PF3D7_0317600 (40S ribosomal protein S11, putative), Plasmodium falciparum

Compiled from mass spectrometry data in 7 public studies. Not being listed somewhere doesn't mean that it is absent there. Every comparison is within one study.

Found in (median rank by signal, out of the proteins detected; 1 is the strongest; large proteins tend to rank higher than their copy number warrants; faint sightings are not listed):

• asexual blood stage (Plasmodium falciparum with Homo sapiens); #59 of 5900 (1 study)
• cultured cells (Plasmodium falciparum with Homo sapiens); #57 of 2500 (1 study)
• gametocytes; #81 of 4300 (1 study)
• cultured cells; #110 of 3500 (3 studies, 51 to 300)

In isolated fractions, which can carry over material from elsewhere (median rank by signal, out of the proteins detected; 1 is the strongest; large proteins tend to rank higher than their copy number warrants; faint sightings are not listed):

• gametocytes, 35-45% sucrose fraction; #250 of 1700 (1 study)
• gametocytes, 45-60% sucrose fraction; #320 of 1700 (1 study)
• gametocytes, 25-35% sucrose fraction; #330 of 1600 (1 study)

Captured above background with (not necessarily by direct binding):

• streptavidin pull-downs from Plasmodium falciparum PfPhIL1-BirA-GFP blood-stage parasites, biotinylated peptide eluate vs streptavidin pull-downs from Plasmodium falciparum 3D7 blood-stage parasites, biotinylated peptide eluate; PhIL1-BirA-GFP with biotin vs wild-type 3D7 with biotin: 3.3-fold (n=2)